CYFIP related Rac1 interactor A (CYRIA), Sus scrofa

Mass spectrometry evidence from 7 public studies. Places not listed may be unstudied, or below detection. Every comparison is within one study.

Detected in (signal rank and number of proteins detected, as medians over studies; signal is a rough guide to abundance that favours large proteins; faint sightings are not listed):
• caudate nucleus — #1100 of 5100 (1 study)
• cerebral cortex — #1500 of 4600 (1 study)
• lung — #1900 of 6100 (1 study)
• heart — #1500 of 2400 (1 study)
• pancreas — #2900 of 6900 (1 study)
• pancreatic ductal organoids — #3400 of 8300 (1 study)
• lung — #2600 of 4600 (1 study)
• heart left ventricle — #2300 of 3500 (1 study)